== gpmB, Probable phosphoglycerate mutase GpmB, Proteus mirabilis [B4EY52] ==

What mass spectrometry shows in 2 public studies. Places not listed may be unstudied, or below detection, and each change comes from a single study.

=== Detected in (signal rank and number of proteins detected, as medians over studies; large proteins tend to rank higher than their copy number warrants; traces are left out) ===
• biofilm (Proteus mirabilis with Escherichia coli with Enterococcus faecalis); #1000 of 5700 (1 study)
• biofilm (Proteus mirabilis with Escherichia coli); #980 of 5300 (1 study)
• biofilm (Proteus mirabilis with Enterococcus faecalis); #1000 of 5000 (1 study)
• cultured cells; #750 of 1700 (1 study)